== Trypanosoma cruzi TCDM_14191 (Ribosomal protein L37) ==

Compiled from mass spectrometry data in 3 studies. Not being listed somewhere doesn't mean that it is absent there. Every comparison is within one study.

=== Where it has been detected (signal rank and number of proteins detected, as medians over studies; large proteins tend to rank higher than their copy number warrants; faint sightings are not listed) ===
• cultured cells  rank 81 of 1900 (1 study)
• cultured cells  rank 910 of 3300 (3 studies, 93 to 1200)

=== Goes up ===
• cell-derived trypomastigotes vs epimastigotes, in Trypanosoma cruzi Sylvio X10 cell culture-derived trypomastigotes from infected H9-C2 cardiomyocyte cultures vs Trypanosoma cruzi Sylvio X10 epimastigotes from axenic culture: 3.8-fold (n=4)

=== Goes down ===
• metacyclic trypomastigotes vs epimastigotes, in Trypanosoma cruzi Sylvio X10 metacyclic trypomastigotes purified from culture vs Trypanosoma cruzi Sylvio X10 epimastigotes from axenic culture: 2.2-fold (n=4)